Ap1g1 AP-1 complex subunit gamma-1, Mus musculus (entries 1 to 187 of 375)

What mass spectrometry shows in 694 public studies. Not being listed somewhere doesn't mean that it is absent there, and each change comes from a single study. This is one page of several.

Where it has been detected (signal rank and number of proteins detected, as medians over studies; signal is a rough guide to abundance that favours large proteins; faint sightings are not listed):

- midbrain: rank 400 of 5100 (1 study)
- NSC-34 cells: rank 470 of 6300 (1 study)
- ML-1 cells: rank 580 of 7000 (1 study)
- thalamus: rank 670 of 8800 (1 study)
- cortical cultures (Mus musculus with Human alphaherpesvirus 1): rank 460 of 4100 (1 study)
- spinal cord neural stem cells: rank 530 of 5400 (1 study)
- liver sinusoidal endothelial cells: rank 590 of 6500 (1 study)
- cortical astrocytes: rank 620 of 6500 (1 study)
- alveolar type 2 cells: rank 480 of 3700 (1 study)
- spermatocytes: rank 660 of 7000 (1 study)
- B16-F10 cells: rank 680 of 7400 (1 study)
- proximal colon: rank 630 of 5900 (1 study)
- distal colon: rank 640 of 6000 (1 study)
- gastric epithelial cells: rank 550 of 4400 (1 study)
- cortical cultures: rank 540 of 4200 (1 study)
- N9 microglia: rank 670 of 6300 (1 study)
- embryo head: rank 740 of 7400 (1 study)
- Th2 cells: rank 760 of 7200 (2 studies, 430 to 1100)
- MutuDC cells: rank 720 of 6400 (1 study)
- preosteoclasts: rank 680 of 5600 (1 study)
- MIN6 cells: rank 690 of 5600 (2 studies, 120 to 1300)
- colon epithelium (Mus musculus with Citrobacter rodentium): rank 750 of 6300 (1 study)
- ileum: rank 750 of 6100 (1 study)
- kidney tubules: rank 780 of 6100 (2 studies, 680 to 880)
- lymph node T cells: rank 840 of 7000 (1 study)
- spleen B cells: rank 780 of 5900 (2 studies, 730 to 830)
- neocortex: rank 740 of 5100 (1 study)
- forebrain: rank 900 of 7600 (1 study)
- B16 cells: rank 800 of 5600 (1 study)
- anterior presomitic mesoderm: rank 930 of 7500 (1 study)
- bone marrow neutrophils: rank 690 of 4000 (3 studies, 540 to 1500)
- glomeruli: rank 1100 of 9700 (1 study)
- prefrontal cortex: rank 820 of 5600 (4 studies, 500 to 990)
- primary neurons: rank 1000 of 9200 (1 study)
- kidney glomerulus: rank 1000 of 8800 (1 study)
- hippocampal neurons: rank 940 of 7300 (2 studies, 790 to 1100)
- spinal cord macrophages: rank 1000 of 8400 (1 study)
- cortical neurons (Mus musculus with West Nile virus): rank 780 of 4800 (1 study)
- lung fibroblasts: rank 950 of 7100 (1 study)
- somites: rank 980 of 7500 (1 study)
- pancreas: rank 950 of 7000 (3 studies, 800 to 1500)
- activated B cells: rank 1000 of 7800 (2 studies, 890 to 1100)
- ventral tegmental area: rank 660 of 3200 (1 study)
- testis: rank 870 of 5500 (8 studies, middle half 820 to 1200)
- lung neutrophils: rank 760 of 4000 (2 studies, 380 to 1100)
- posterior presomitic mesoderm: rank 1000 of 7400 (1 study)
- cultured microglia: rank 1000 of 7000 (1 study)
- bone marrow inflammatory monocytes: rank 1000 of 6700 (1 study)
- thymus: rank 1100 of 7800 (3 studies, 990 to 1300)
- spinal cord stem cell cultures: rank 890 of 4900 (1 study)
- liver endothelial cells: rank 810 of 4100 (1 study)
- lens fiber cells: rank 620 of 2300 (1 study)
- activated CD4+ T cells: rank 880 of 4600 (2 studies, 820 to 940)
- hippocampal slice culture: rank 540 of 1800 (1 study)
- submandibular gland: rank 800 of 3900 (1 study)
- dorsal root ganglion: rank 1200 of 7900 (3 studies, 960 to 1700)
- LLC cells: rank 980 of 5500 (1 study)
- MH22a cells: rank 1100 of 6300 (1 study)
- alveolar macrophages: rank 840 of 4000 (1 study)
- neural progenitor cells: rank 910 of 4600 (2 studies, 800 to 1000)
- LM3 cells: rank 1000 of 5800 (1 study)
- sublingual gland: rank 850 of 3900 (1 study)
- cortical neurons: rank 950 of 4900 (9 studies, middle half 840 to 1300)
- activated splenocytes: rank 970 of 5000 (1 study)
- cerebral cortex: rank 930 of 4500 (15 studies, middle half 720 to 1200)
- cortical thymic epithelial cells: rank 750 of 2900 (1 study)
- head: rank 1100 of 5800 (1 study)
- iKras PDAC cells: rank 990 of 5100 (1 study)
- bone marrow-derived dendritic cells (Mus musculus with Murine coronavirus): rank 700 of 2600 (1 study)
- podocytes: rank 1000 of 5500 (2 studies, 930 to 1100)
- cortico-hippocampal neurons: rank 870 of 3800 (1 study)
- forebrain excitatory neurons: rank 970 of 4700 (1 study)
- AML cells: rank 1100 of 5600 (1 study)
- blood basophils: rank 870 of 3700 (1 study)
- Hoxb8-derived neutrophils: rank 900 of 3900 (1 study)
- spermatogonia: rank 1100 of 5900 (2 studies, 850 to 1400)
- naive CD4+ T cells: rank 900 of 3800 (3 studies, 800 to 1300)
- kidney: rank 1000 of 5100 (25 studies, middle half 810 to 1100)
- nucleus pulposus: rank 960 of 4300 (1 study)
- lacrimal gland: rank 560 of 1500 (1 study)
- B cells: rank 1200 of 6000 (3 studies, 860 to 1800)
- subcutaneous adipose tissue: rank 1400 of 8700 (1 study)
- lens: rank 830 of 3100 (2 studies, 720 to 940)
- Ba/F3 cells: rank 1100 of 4900 (3 studies, 990 to 1200)
- round spermatids: rank 1200 of 6100 (2 studies, 850 to 1500)
- sperm: rank 990 of 4200 (3 studies, 840 to 1200)
- blood progenitor cells: rank 1400 of 8300 (1 study)
- brain: rank 1000 of 4400 (44 studies, middle half 810 to 1200)
- stomach: rank 1400 of 7700 (3 studies, 1000 to 1500)
- splenic red pulp macrophages: rank 1300 of 6400 (1 study)
- immortalized macrophages: rank 1100 of 4900 (1 study)
- visceral adipose tissue: rank 1500 of 8700 (1 study)
- RAW264.7 cells: rank 1100 of 4900 (5 studies, 630 to 3200)
- cultured hippocampal neurons: rank 1100 of 4400 (1 study)
- bone marrow-derived macrophages: rank 1100 of 5100 (11 studies, middle half 860 to 1200)
- Paneth cells: rank 1100 of 4600 (1 study)
- peripheral nerve: rank 870 of 2900 (1 study)
- striatum: rank 1200 of 5400 (8 studies, middle half 850 to 1300)
- spleen: rank 1300 of 6300 (12 studies, middle half 930 to 1600)
- peritoneal macrophages: rank 1300 of 6800 (1 study)
- colon: rank 950 of 3400 (11 studies, middle half 900 to 1100)
- bone marrow-derived dendritic cells: rank 880 of 2900 (2 studies, 740 to 1000)
- brain endothelial cells: rank 1100 of 4300 (5 studies, 630 to 1600)
- fibroblasts: rank 1300 of 6400 (2 studies, 1300 to 1400)
- neural retina: rank 1300 of 6200 (2 studies, 970 to 1600)
- tail tendon: rank 800 of 2300 (1 study)
- colon (Mus musculus with Citrobacter rodentium): rank 1100 of 4700 (1 study)
- embryonic cerebral cortex: rank 1300 of 6200 (2 studies, 970 to 1600)
- AML12 cells: rank 1100 of 4100 (3 studies, 860 to 1400)
- paw skin: rank 1400 of 6900 (2 studies, 1200 to 1600)
- hippocampus: rank 1100 of 4300 (41 studies, middle half 870 to 1400)
- colon epithelial cells: rank 1200 of 4700 (5 studies, 740 to 1500)
- Hoxb8-derived macrophages: rank 1200 of 5100 (2 studies, 1000 to 1400)
- corpus callosum: rank 1200 of 5100 (2 studies, 890 to 1600)
- peritoneal exudate cells: rank 1200 of 4700 (1 study)
- IMG microglial cells: rank 1500 of 7700 (2 studies, 1500 to 1600)
- cerebellum: rank 1300 of 5500 (9 studies, middle half 1200 to 1700)
- lung: rank 1300 of 5400 (20 studies, middle half 940 to 1600)
- lineage-negative bone marrow cells: rank 1100 of 4000 (1 study)
- nucleus accumbens: rank 1000 of 3600 (2 studies, 1000 to 1100)
- gastruloids: rank 1200 of 5000 (1 study)
- large intestine: rank 1500 of 7300 (1 study)
- T cells: rank 1400 of 6100 (3 studies, 1200 to 1800)
- lung tumor: rank 1200 of 5000 (2 studies, 1100 to 1400)
- retinal progenitor cells: rank 1200 of 4700 (1 study)
- cytotoxic T cells: rank 1400 of 6600 (5 studies, 1000 to 1500)
- peritoneal mast cells: rank 1200 of 4700 (1 study)
- pericytes: rank 1300 of 5000 (1 study)
- brainstem: rank 1300 of 5000 (2 studies, 1200 to 1400)
- microglia: rank 1300 of 5600 (10 studies, middle half 920 to 1700)
- spinal cord: rank 1000 of 3400 (4 studies, 900 to 1200)
- forepaw: rank 1100 of 3500 (1 study)
- bone marrow: rank 1200 of 4400 (4 studies, 970 to 1700)
- natural killer cells: rank 1300 of 4600 (1 study)
- intestine: rank 1400 of 6000 (4 studies, 1100 to 2600)
- back skin dermis: rank 800 of 1900 (1 study)
- cancer-associated fibroblasts: rank 1400 of 5500 (1 study)
- NIH-3T3 cells: rank 1300 of 4900 (5 studies, 990 to 1500)
- cortex: rank 1100 of 3400 (4 studies, 830 to 1700)
- neuroblastoma tumor: rank 1700 of 8200 (2 studies, 1300 to 2000)
- glomerular endothelial cells: rank 1200 of 4000 (1 study)
- BV-2 cells: rank 1500 of 6000 (5 studies, 1100 to 2200)
- skin fibroblasts: rank 1400 of 5400 (1 study)
- bone marrow pro/pre-B cells: rank 1200 of 4200 (1 study)
- back skin: rank 1100 of 3600 (1 study)
- bone marrow monocytes: rank 1200 of 4100 (1 study)
- Th17 cells: rank 1300 of 4600 (2 studies, 1200 to 1300)
- embryo: rank 1400 of 5400 (2 studies, 1100 to 1700)
- glomerulus: rank 1200 of 4200 (5 studies, 770 to 2800)
- intestinal organoids: rank 1300 of 4600 (3 studies, 1300 to 1700)
- forearm bone: rank 1500 of 6400 (1 study)
- calvaria: rank 1300 of 4600 (1 study)
- pancreatic islets: rank 1500 of 5900 (5 studies, 1300 to 1700)
- intestinal epithelial cells: rank 1700 of 7300 (1 study)
- hypothalamus: rank 1200 of 3900 (9 studies, middle half 1000 to 1300)
- bEnd.3 cells: rank 1400 of 5300 (2 studies, 1100 to 1700)
- Neuro-2a cells: rank 1700 of 7200 (2 studies, 1100 to 2200)
- CD4+ T cells: rank 1600 of 7100 (7 studies, 1200 to 2300)
- Paneth cells (Mus musculus with Salmonella enterica): rank 1300 of 4600 (1 study)
- kidney medullary cells: rank 1300 of 4200 (1 study)
- ear dermis: rank 870 of 2000 (1 study)
- diaphragm: rank 1500 of 6100 (1 study)
- mIMCD-3 cells: rank 1400 of 5100 (2 studies)
- medial prefrontal cortex: rank 970 of 2400 (1 study)
- reprogrammed hepatocytes: rank 1200 of 3800 (1 study)
- small intestine: rank 1700 of 6900 (1 study)
- blastocyst: rank 1300 of 4300 (4 studies, 980 to 3000)
- ovary: rank 1700 of 6900 (2 studies, 1300 to 2100)
- leukemia stem cells: rank 1600 of 6100 (2 studies, 1500 to 1700)
- MPC3 cells: rank 1000 of 2500 (1 study)
- prostate: rank 1200 of 3100 (2 studies, 1000 to 1300)
- C2C12 cells: rank 1600 of 6100 (2 studies, 1200 to 2100)
- MII oocytes: rank 1500 of 5200 (2 studies, 1000 to 2000)
- cardiac outflow tract: rank 1700 of 6200 (1 study)
- liver: rank 1500 of 5000 (82 studies, middle half 1200 to 1800)
- late 2-cell embryo: rank 1500 of 5200 (2 studies, 1100 to 2000)
- mesangial cells: rank 1300 of 3500 (1 study)
- CD8+ T cells: rank 1800 of 6700 (11 studies, middle half 1400 to 2000)
- circle of Willis: rank 1400 of 4000 (1 study)
- tenocytes: rank 1700 of 6200 (1 study)
- muscle satellite cells: rank 1100 of 2700 (1 study)
- embryonic fibroblasts: rank 1600 of 5300 (24 studies, middle half 1300 to 1900)
- T-cell blasts: rank 1400 of 4100 (1 study)
- marginal zone B cells: rank 1500 of 4900 (1 study)
- NCU10K cells: rank 1300 of 3600 (1 study)
- splenic marginal zone B cells: rank 1500 of 4900 (1 study)
- γδT17 cells: rank 1700 of 6100 (1 study)